Whole-cell proteome of untreated Pseudomonas aeruginosa PAO1 in broth culture (rows 1–283 of 2269)

Pseudomonas aeruginosa PAO1 was grown in cation-adjusted Mueller–Hinton broth to mid-exponential phase. It was then kept in fresh medium without drug for 2 h as the untreated reference for a treatment experiment. Soluble proteins from mechanically lysed cells were measured by label-free LC-MS/MS.

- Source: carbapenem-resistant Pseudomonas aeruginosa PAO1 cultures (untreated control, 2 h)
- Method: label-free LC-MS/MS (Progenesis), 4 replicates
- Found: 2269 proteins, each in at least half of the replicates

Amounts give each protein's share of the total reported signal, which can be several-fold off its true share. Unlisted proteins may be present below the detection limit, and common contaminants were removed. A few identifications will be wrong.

| gene or accession | accession | protein name | share (ppm) |
| --- | --- | --- | --- |
| oprF | P13794 | Outer membrane porin F | 120000 |
| groEL | P30718 | Chaperonin GroEL | 57000 |
| tufA | P09591 | Elongation factor Tu | 55000 |
| fliC | P72151 | B-type flagellin | 29000 |
| PA1178 | PA1178 | PhoP/Q and low Mg2+ inducible outer membrane protein H1 precursor | 16000 |
| azu | P00282 | Azurin | 15000 |
| atpA | Q9HT18 | ATP synthase subunit alpha | 14000 |
| atpD | Q9HT20 | ATP synthase subunit beta | 14000 |
| groES | P30720 | Co-chaperonin GroES | 12000 |
| PA3309 | PA3309 | conserved hypothetical protein | 10000 |
| rplL | Q9HWC8 | Large ribosomal subunit protein bL12 | 10000 |
| sucC | P53593 | Succinate--CoA ligase [ADP-forming] subunit beta | 9800 |
| rplB | Q9HWD8 | Large ribosomal subunit protein uL2 | 9700 |
| tig | Q9I2U2 | Trigger factor | 9200 |
| PA2623 | PA2623 | isocitrate dehydrogenase | 9100 |
| tsf | O82851 | Elongation factor Ts | 9000 |
| rplA | Q9HWC6 | Large ribosomal subunit protein uL1 | 8500 |
| lpdG | Q9I3D1 | Dihydrolipoyl dehydrogenase | 8400 |
| PA4067 | PA4067 | Outer membrane protein OprG precursor | 8100 |
| etfB | Q9HZP6 | Electron transfer flavoprotein subunit beta | 7700 |
| rpsG | Q9HWD1 | Small ribosomal subunit protein uS7 | 7700 |
| PA0139 | PA0139 | alkyl hydroperoxide reductase subunit C | 7000 |
| sucB | Q9I3D2 | Dihydrolipoyllysine-residue succinyltransferase component of 2-oxoglutarate dehydrogenase complex | 7000 |
| rpsB | O82850 | Small ribosomal subunit protein uS2 | 6400 |
| rplE | Q9HWE7 | Large ribosomal subunit protein uL5 | 6300 |
| rplF | Q9HWF0 | Large ribosomal subunit protein uL6 | 6200 |
| sucD | Q51567 | Succinate--CoA ligase [ADP-forming] subunit alpha | 6100 |
| rpsA | Q9HZ71 | Small ribosomal subunit protein bS1 | 5800 |
| rpsD | O52759 | Small ribosomal subunit protein uS4 | 5400 |
| oprI | P11221 | Major outer membrane lipoprotein | 5300 |
| pal | Q9I4Z4 | Peptidoglycan-associated lipoprotein | 5000 |
| PA3529 | PA3529 | alkylhydroperoxide reductase C | 4800 |
| PA0423 | Q9I690 | UPF0312 protein PA0423 | 4700 |
| etfA | Q9HZP7 | Electron transfer flavoprotein subunit alpha | 4700 |
| rpsE | Q9HWF2 | Small ribosomal subunit protein uS5 | 4600 |
| pqsB | Q9I4X2 | 2-heptyl-4(1H)-quinolone synthase subunit PqsB | 4600 |
| arcA | P13981 | Arginine deiminase | 4400 |
| rplI | Q9HUN2 | Large ribosomal subunit protein bL9 | 4400 |
| arcB | P08308 | Ornithine carbamoyltransferase, catabolic | 4400 |
| rplC | Q9HWD5 | Large ribosomal subunit protein uL3 | 4300 |
| rplO | Q9HWF4 | Large ribosomal subunit protein uL15 | 4200 |
| rpsC | Q9HWE1 | Small ribosomal subunit protein uS3 | 3900 |
| rplJ | Q9HWC7 | Large ribosomal subunit protein uL10 | 3800 |
| pagL | Q9HVD1 | Lipid A deacylase PagL | 3600 |
| PA1342 | Q9I402 | L-glutamate/L-aspartate-binding protein | 3500 |
| rpoA | O52760 | DNA-directed RNA polymerase subunit alpha | 3500 |
| hupB | P05384 | DNA-binding protein HU-beta | 3500 |
| pqsC | Q9I4X1 | 2-heptyl-4(1H)-quinolone synthase subunit PqsC | 3400 |
| PA3001 | PA3001 | probable glyceraldehyde-3-phosphate dehydrogenase | 3300 |
| fusA | Q9HWD2 | Elongation factor G 1 | 3300 |
| pqsD | P20582 | Anthraniloyl-CoA anthraniloyltransferase | 3300 |
| dnaK | Q9HV43 | Chaperone protein DnaK | 3200 |
| acpP1 | O54439 | Acyl carrier protein 1 | 3100 |
| rplM | Q9HVY2 | Large ribosomal subunit protein uL13 | 3100 |
| rplY | Q9HVC4 | Large ribosomal subunit protein bL25 | 3000 |
| eno | Q9HXZ5 | Enolase | 3000 |
| rplD | Q9HWD6 | Large ribosomal subunit protein uL4 | 2900 |
| ndk | Q59636 | Nucleoside diphosphate kinase | 2900 |
| PA0782 | PA0782 | proline dehydrogenase PutA | 2800 |
| PA0962 | PA0962 | DNA-binding protein from starved cells, Dps | 2700 |
| sodB | P53641 | Superoxide dismutase [Fe] | 2700 |
| rplS | Q9HXQ2 | Large ribosomal subunit protein bL19 | 2700 |
| PA5178 | PA5178 | conserved hypothetical protein | 2700 |
| katA | O52762 | Catalase A | 2500 |
| PA1053 | PA1053 | conserved hypothetical protein | 2500 |
| PA5046 | PA5046 | malic enzyme | 2400 |
| PA2760 | PA2760 |  | 2400 |
| ansB | Q9I407 | Glutaminase-asparaginase | 2400 |
| htpG | Q9I3C5 | Chaperone protein HtpG | 2400 |
| accC | P37798 | Biotin carboxylase | 2400 |
| rplK | Q9HWC5 | Large ribosomal subunit protein uL11 | 2400 |
| accB | P37799 | Biotin carboxyl carrier protein of acetyl-CoA carboxylase | 2300 |
| aspA | Q9HTD7 | Aspartate ammonia-lyase | 2300 |
| efp | Q9HZZ2 | Elongation factor P | 2200 |
| trxA | Q9X2T1 | Thioredoxin | 2200 |
| PA4370 | PA4370 | Insulin-cleaving metalloproteinase outer membrane protein precursor | 2200 |
| grpE | Q9HV42 | Protein GrpE | 2200 |
| aotJ | G3XD47 | L-arginine-binding protein | 2100 |
| atpF | Q9HT16 | ATP synthase subunit b | 2100 |
| PA4315 | PA4315 | transcriptional regulator MvaT, P16 subunit | 2100 |
| fabG | O54438 | 3-oxoacyl-[acyl-carrier-protein] reductase FabG | 2000 |
| PA2204 | PA2204 | probable binding protein component of ABC transporter | 2000 |
| rpsH | Q9HWE9 | Small ribosomal subunit protein uS8 | 2000 |
| atpG | Q9HT19 | ATP synthase gamma chain | 2000 |
| aspC | P72173 | Aspartate aminotransferase | 2000 |
| rplV | Q9HWE0 | Large ribosomal subunit protein uL22 | 2000 |
| rplU | Q9HVL6 | Large ribosomal subunit protein bL21 | 2000 |
| rplN | Q9HWE5 | Large ribosomal subunit protein uL14 | 1900 |
| PA1288 | PA1288 | probable outer membrane protein precursor | 1800 |
| PA4431 | PA4431 | probable iron-sulfur protein | 1800 |
| rpsF | Q9HUM9 | Small ribosomal subunit protein bS6 | 1800 |
| PA3262 | PA3262 | probable peptidyl-prolyl cis-trans isomerase, FkbP-type | 1800 |
| rplR | Q9HWF1 | Large ribosomal subunit protein uL18 | 1700 |
| rplX | Q9HWE6 | Large ribosomal subunit protein uL24 | 1700 |
| PA3770 | PA3770 | inosine-5'-monophosphate dehydrogenase | 1700 |
| PA0291 | PA0291 | Anaerobically-induced outer membrane porin OprE precursor | 1700 |
| rplP | Q9HWE2 | Large ribosomal subunit protein uL16 | 1700 |
| mexA | P52477 | Multidrug resistance protein MexA | 1600 |
| fba | Q9I5Y1 | Fructose-bisphosphate aldolase | 1600 |
| rpsJ | Q9HWD4 | Small ribosomal subunit protein uS10 | 1600 |
| arcC | P13982 | Carbamate kinase | 1600 |
| ilvC | Q9HVA2 | Ketol-acid reductoisomerase (NADP(+)) | 1600 |
| PA5339 | PA5339 | conserved hypothetical protein | 1600 |
| PA0537 | PA0537 | conserved hypothetical protein | 1500 |
| aruC | O30508 | Succinylornithine transaminase/acetylornithine aminotransferase | 1500 |
| hpd | Q9I576 | 4-hydroxyphenylpyruvate dioxygenase | 1500 |
| rplQ | O52761 | Large ribosomal subunit protein bL17 | 1400 |
| braC | P21175 | Leucine-, isoleucine-, valine-, threonine-, and alanine-binding protein | 1400 |
| PA0316 | PA0316 | D-3-phosphoglycerate dehydrogenase | 1400 |
| dnaN | Q9I7C4 | Beta sliding clamp | 1400 |
| oprM | Q51487 | Outer membrane protein OprM | 1400 |
| PA0456 | PA0456 | probable cold-shock protein | 1400 |
| PA4453 | PA4453 | conserved hypothetical protein | 1400 |
| rpsI | Q9HVY3 | Small ribosomal subunit protein uS9 | 1300 |
| rpoC | Q9HWC9 | DNA-directed RNA polymerase subunit beta' | 1300 |
| dsbA | P0C2B2 | Thiol:disulfide interchange protein DsbA | 1300 |
| rpsM | Q9HWF7 | Small ribosomal subunit protein uS13 | 1300 |
| aceF | Q59638 | Dihydrolipoyllysine-residue acetyltransferase component of pyruvate dehydrogenase complex | 1300 |
| rplW | Q9HWD7 | Large ribosomal subunit protein uL23 | 1300 |
| PA4329 | PA4329 | pyruvate kinase II | 1300 |
| PA1155 | PA1155 | NrdB, tyrosyl radical-harboring component of class Ia ribonucleotide reductase | 1300 |
| ppa | Q9HWZ6 | Inorganic pyrophosphatase | 1300 |
| PA0594 | PA0594 | peptidyl-prolyl cis-trans isomerase SurA | 1200 |
| PA0070 | PA0070 |  | 1200 |
| PA3692 | PA3692 | Lipotoxon F, LptF | 1200 |
| glnA | Q9HU65 | Glutamine synthetase | 1200 |
| pckA | Q9HTZ7 | Phosphoenolpyruvate carboxykinase (ATP) | 1200 |
| ampC | P24735 | Beta-lactamase | 1200 |
| PA4595 | PA4595 | probable ATP-binding component of ABC transporter | 1200 |
| PA1609 | PA1609 | beta-ketoacyl-ACP synthase I | 1200 |
| PA3988 | PA3988 | LPS-assembly lipoprotein LptE | 1200 |
| frr | O82853 | Ribosome-recycling factor | 1200 |
| clpX | Q9I2U0 | ATP-dependent Clp protease ATP-binding subunit ClpX | 1200 |
| PA5060 | PA5060 | polyhydroxyalkanoate synthesis protein PhaF | 1200 |
| murD | Q9HVZ9 | UDP-N-acetylmuramoylalanine--D-glutamate ligase | 1200 |
| rpsK | Q9HWF8 | Small ribosomal subunit protein uS11 | 1200 |
| PA0546 | PA0546 | methionine adenosyltransferase | 1200 |
| algP | P15276 | Transcriptional regulatory protein AlgP | 1100 |
| rpoB | Q51561 | DNA-directed RNA polymerase subunit beta | 1100 |
| PA4942 | PA4942 | protease subunit HflK | 1100 |
| PA1584 | PA1584 | succinate dehydrogenase (B subunit) | 1100 |
| PA3836 | PA3836 | hypothetical protein | 1100 |
| pgk | Q9I5Y4 | Phosphoglycerate kinase | 1100 |
| greA | Q9HV46 | Transcription elongation factor GreA | 1100 |
| rpsL | Q9HWD0 | Small ribosomal subunit protein uS12 | 1100 |
| glyA3 | Q9HVI7 | Serine hydroxymethyltransferase 3 | 1100 |
| rpsO | Q9HV58 | Small ribosomal subunit protein uS15 | 1100 |
| lpdV | Q9I1L9 | Dihydrolipoyl dehydrogenase | 1000 |
| PA5505 | PA5505 | probable TonB-dependent receptor | 1000 |
| PA4352 | PA4352 | conserved hypothetical protein | 1000 |
| PA1583 | PA1583 | succinate dehydrogenase (A subunit) | 1000 |
| PA5285 | PA5285 |  | 1000 |
| infC | Q9I0A0 | Translation initiation factor IF-3 | 1000 |
| qor | P43903 | Quinone oxidoreductase | 990 |
| PA2553 | PA2553 | probable acyl-CoA thiolase | 990 |
| PA5427 | PA5427 | alcohol dehydrogenase | 980 |
| thrS | Q9I099 | Threonine--tRNA ligase | 980 |
| PA4495 | PA4495 | hypothetical protein | 980 |
| rho | Q9HTV1 | Transcription termination factor Rho | 970 |
| PA1793 | PA1793 | peptidyl-prolyl cis-trans isomerase B | 970 |
| PA4739 | PA4739 | conserved hypothetical protein | 970 |
| PA1159 | PA1159 | probable cold-shock protein | 960 |
| phhB | P43335 | Pterin-4-alpha-carbinolamine dehydratase | 960 |
| hcp1 | Q9I747 | Protein hcp1 | 960 |
| lysS | Q9HXU0 | Lysine--tRNA ligase | 960 |
| fpr | Q9HYK7 | Ferredoxin--NADP reductase | 950 |
| PA0306.1 | PA0306.1 | Uncharacterized protein | 940 |
| ahcY | Q9I685 | Adenosylhomocysteinase | 930 |
| adk | Q9HXV4 | Adenylate kinase | 930 |
| phhC | P43336 | Aromatic-amino-acid aminotransferase | 930 |
| PA1011 | PA1011 | hypothetical protein | 920 |
| guaA | Q9HXM6 | GMP synthase [glutamine-hydrolyzing] | 900 |
| PA4481 | PA4481 | rod shape-determining protein MreB | 900 |
| PA0833 | PA0833 | hypothetical protein | 890 |
| davD | Q9I6M5 | Glutarate-semialdehyde dehydrogenase | 880 |
| PA3190 | PA3190 | probable binding protein component of ABC sugar transporter | 870 |
| purA | Q9HUM6 | Adenylosuccinate synthetase | 870 |
| algC | P26276 | Phosphomannomutase/phosphoglucomutase | 870 |
| tal | Q9I047 | Transaldolase | 860 |
| ssb | P40947 | Single-stranded DNA-binding protein | 860 |
| PA4429 | PA4429 | probable cytochrome c1 precursor | 860 |
| atoB | Q9I2A8 | Acetyl-CoA acetyltransferase | 860 |
| spuD | Q9I6J1 | Putrescine-binding periplasmic protein SpuD | 860 |
| nusG | Q9HWC4 | Transcription termination/antitermination protein NusG | 850 |
| PA4333 | PA4333 | probable fumarase | 850 |
| PA4639 | PA4639 | hypothetical protein | 850 |
| PA3647 | Q9HXY5 | Skp-like protein | 840 |
| pepA | O68822 | Cytosol aminopeptidase | 840 |
| PA1838 | PA1838 | sulfite reductase | 840 |
| gcvH2 | Q9HTX6 | Glycine cleavage system H protein 2 | 820 |
| pnp | Q9HV59 | Polyribonucleotide nucleotidyltransferase | 820 |
| rpsP | Q9HXP9 | Small ribosomal subunit protein bS16 | 820 |
| rplT | Q9I0A2 | Large ribosomal subunit protein bL20 | 820 |
| lpxC | P47205 | UDP-3-O-acyl-N-acetylglucosamine deacetylase | 820 |
| gdhB | Q9HZE0 | NAD-specific glutamate dehydrogenase | 820 |
| iscS | Q9HXI8 | Cysteine desulfurase IscS | 810 |
| fabV | Q9HZP8 | Enoyl-[acyl-carrier-protein] reductase [NADH] | 810 |
| lysC | O69077 | Aspartokinase | 800 |
| PA0266 | PA0266 | delta-aminovalerate aminotransferase | 790 |
| rpsN | Q9HWE8 | Small ribosomal subunit protein uS14 | 780 |
| PA5258 | PA5258 | hypothetical protein | 770 |
| aceE | Q59637 | Pyruvate dehydrogenase E1 component | 770 |
| recA | P08280 | Protein RecA | 770 |
| tpx | P57668 | Thiol peroxidase | 760 |
| PA0399 | PA0399 | cystathionine beta-synthase | 760 |
| fusB | Q9I244 | Elongation factor G 2 | 750 |
| PA3999 | PA3999 | D-ala-D-ala-carboxypeptidase | 750 |
| PA0460 | PA0460 | hypothetical protein | 750 |
| hemB | Q59643 | Delta-aminolevulinic acid dehydratase | 750 |
| accA | Q9HXZ2 | Acetyl-coenzyme A carboxylase carboxyl transferase subunit alpha | 740 |
| tolB | P50601 | Tol-Pal system protein TolB | 740 |
| hemL | P48247 | Glutamate-1-semialdehyde 2,1-aminomutase | 730 |
| secB | Q9HU56 | Protein-export protein SecB | 730 |
| PA4974 | PA4974 | probable outer membrane protein precursor | 720 |
| glnS | Q9I2U8 | Glutamine--tRNA ligase | 720 |
| PA1156 | PA1156 | NrdA, catalytic component of class Ia ribonucleotide reductase | 720 |
| PA1585 | PA1585 | 2-oxoglutarate dehydrogenase (E1 subunit) | 710 |
| argG | Q9HY84 | Argininosuccinate synthase | 710 |
| dadA1 | Q9HTQ0 | D-amino acid dehydrogenase 1 | 710 |
| dapA | Q9I4W3 | 4-hydroxy-tetrahydrodipicolinate synthase | 710 |
| pyrG | Q9HXZ4 | CTP synthase | 700 |
| acnB | Q9I2V5 | Aconitate hydratase B | 700 |
| PA4723 | PA4723 | suppressor protein DksA | 700 |
| ftsZ | P47204 | Cell division protein FtsZ | 700 |
| PA4130 | PA4130 | probable sulfite or nitrite reductase | 690 |
| murA | Q9HVW7 | UDP-N-acetylglucosamine 1-carboxyvinyltransferase | 690 |
| atpC | Q9HT21 | ATP synthase epsilon chain | 690 |
| lptH | Q9HVV7 | Lipopolysaccharide export system protein LptH | 690 |
| PA5134 | PA5134 | carboxyl-terminal processing protease, CtpA | 680 |
| PA5232 | PA5232 | conserved hypothetical protein | 680 |
| PA1805 | PA1805 | peptidyl-prolyl cis-trans isomerase D | 670 |
| gatB | Q9HVT7 | Aspartyl/glutamyl-tRNA(Asn/Gln) amidotransferase subunit B | 660 |
| rpsU | Q9I5V8 | Small ribosomal subunit protein bS21 | 660 |
| rdgC | Q9HYX7 | Recombination-associated protein RdgC | 650 |
| PA1770 | PA1770 | phosphoenolpyruvate synthase | 630 |
| dapB | P38103 | 4-hydroxy-tetrahydrodipicolinate reductase | 630 |
| PA2667 | PA2667 |  | 630 |
| ilvE | O86428 | Branched-chain-amino-acid aminotransferase | 630 |
| hslU | Q9HUC5 | ATP-dependent protease ATPase subunit HslU | 630 |
| PA3313 | PA3313 | hypothetical protein | 630 |
| PA3244 | PA3244 | cell division inhibitor MinD | 620 |
| PA2622 | PA2622 | cold-shock protein CspD | 620 |
| pqsA | Q9I4X3 | Anthranilate--CoA ligase | 620 |
| PA4701 | PA4701 | conserved hypothetical protein | 600 |
| hfq | Q9HUM0 | RNA-binding protein Hfq | 600 |
| PA1041 | PA1041 | probable outer membrane protein precursor | 600 |
| PA5300 | PA5300 | cytochrome c5 | 600 |
| PA2323 | PA2323 | probable glyceraldehyde-3-phosphate dehydrogenase | 590 |
| PA1552 | PA1552 | Cytochrome c oxidase, cbb3-type, CcoP subunit | 590 |
| infB | Q9HV55 | Translation initiation factor IF-2 | 590 |
| PA2624 | PA2624 | isocitrate dehydrogenase | 590 |
| aer | Q9I3F6 | Methyl-accepting chemotaxis protein Aer | 590 |
| PA4441 | PA4441 | hypothetical protein | 590 |
| PA2008 | PA2008 | fumarylacetoacetase | 580 |
| thiG | Q9I6B4 | Thiazole synthase | 580 |
| PA4745 | PA4745 | N utilization substance protein A | 580 |
| suhB | Q9HXI4 | Nus factor SuhB | 570 |
| PA1555 | PA1555 | Cytochrome c oxidase, cbb3-type, CcoP subunit | 570 |
| dapD | G3XD76 | 2,3,4,5-tetrahydropyridine-2,6-dicarboxylate N-succinyltransferase | 570 |
| gatA | Q9HVT8 | Glutamyl-tRNA(Gln) amidotransferase subunit A | 570 |
| PA2575 | PA2575 | hypothetical protein | 570 |
| leuD | Q9HZA4 | 3-isopropylmalate dehydratase small subunit | 560 |
| PA0576 | PA0576 | sigma factor RpoD | 560 |
| PA3349 | PA3349 | probable chemotaxis protein | 550 |
| cysP | Q9I3L9 | Thiosulfate-binding protein | 550 |
| sthA | P57112 | Soluble pyridine nucleotide transhydrogenase | 550 |
| PA4941 | PA4941 | protease subunit HflC | 550 |
| purC | Q9I4W0 | Phosphoribosylaminoimidazole-succinocarboxamide synthase | 540 |
| gltA | P14165 | Citrate synthase | 540 |
| bamD | P33641 | Outer membrane protein assembly factor BamD | 540 |
| pheS | Q9I0A3 | Phenylalanine--tRNA ligase alpha subunit | 540 |
| PA0141 | PA0141 | conserved hypothetical protein | 530 |
| cc4 | P00106 | Cytochrome c4 | 530 |
| hmgA | Q9X4G0 | Homogentisate 1,2-dioxygenase | 530 |
| PA1579 | Q9I3D8 | Uncharacterized protein PA1579 | 530 |
| accD | Q9HZA7 | Acetyl-coenzyme A carboxylase carboxyl transferase subunit beta | 530 |
| hemN | P77915 | Oxygen-independent coproporphyrinogen III oxidase | 530 |
| proS | Q9I502 | Proline--tRNA ligase | 520 |
| PA1464 | PA1464 | probable purine-binding chemotaxis protein | 520 |
| PA5025 | PA5025 | homocysteine synthase | 520 |
| bamB | Q9HXJ7 | Outer membrane protein assembly factor BamB | 520 |
| PA2442 | PA2442 | glycine cleavage system protein T2 | 510 |
| phnA | P09785 | Anthranilate synthase component 1, pyocyanine specific | 510 |

The major porin OprF leads, followed by GroEL, EF-Tu and B-type flagellin, with the Mg2+-regulated outer membrane protein OprH and azurin close behind. The quinolone signal biosynthesis enzymes PqsB, PqsC and PqsD are well represented. So are ArcA and ArcB of the arginine deiminase pathway.